Phospholipase A2 (PLA2G1B), Homo sapiens

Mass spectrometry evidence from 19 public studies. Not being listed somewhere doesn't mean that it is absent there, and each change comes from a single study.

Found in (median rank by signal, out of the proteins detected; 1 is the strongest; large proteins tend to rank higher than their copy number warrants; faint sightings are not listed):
municipal wastewater influent (microbial community with Homo sapiens)	rank 7 of 9000 (1 study)
stool	rank 14 of 370 (1 study)
feces	rank 66 of 610 (1 study)
feces (microbial community with Homo sapiens)	rank 84 of 500 (4 studies, 13 to 250)
pancreas	rank 210 of 2600 (4 studies, 19 to 360)
exocrine pancreas parenchyma	rank 520 of 5900 (1 study)
pancreatic islets	rank 490 of 4100 (2 studies, 470 to 520)
gut microbiome (microbial community with Homo sapiens)	rank 280 of 790 (1 study)
pancreatic tumor	rank 1300 of 8200 (2 studies, 770 to 1800)
pancreatic stroma	rank 1900 of 5300 (1 study)
infected red blood cells (Plasmodium falciparum with Homo sapiens)	rank 1300 of 1900 (1 study)

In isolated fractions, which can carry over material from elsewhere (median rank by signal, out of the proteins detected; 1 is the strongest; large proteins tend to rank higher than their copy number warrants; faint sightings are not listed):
feces, insoluble pellet (microbial community with Homo sapiens)	rank 19 of 67 (1 study)

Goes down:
neoplastic parenchyma vs histologically healthy acinar parenchyma [microdissected parenchymal regions of pancreas from pancreatic ductal adenocarcinoma patients]: 110× (n=9)
acinar cell carcinoma vs normal [formalin-fixed paraffin-embedded pancreas tissue from people]: 14× (n=9)
pancreatoblastoma vs normal [formalin-fixed paraffin-embedded pancreas tissue from people]: 41× (n=9)
pancreatic ductal adenocarcinoma vs normal [formalin-fixed paraffin-embedded pancreas tissue from people]: quantified only in normal (n=9)